**frj (Membrane-bound acylglycerophosphatidylinositol O-acyltransferase frj) in Drosophila melanogaster**

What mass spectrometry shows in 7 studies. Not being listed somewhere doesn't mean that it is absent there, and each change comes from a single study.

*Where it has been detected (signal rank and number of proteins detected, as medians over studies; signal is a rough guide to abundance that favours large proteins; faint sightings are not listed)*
  prepupa [no. 2300 of 6900 (1 study)]
  head [no. 2200 of 5300 (3 studies, 1400 to 2900)]
  flight muscle [no. 1500 of 2200 (1 study)]
  larva [no. 2400 of 5100 (2 studies, 1900 to 3000)]

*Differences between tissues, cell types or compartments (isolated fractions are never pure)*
  Drosophila melanogaster | jump muscle vs flight muscle | 1.6x lower (n=2)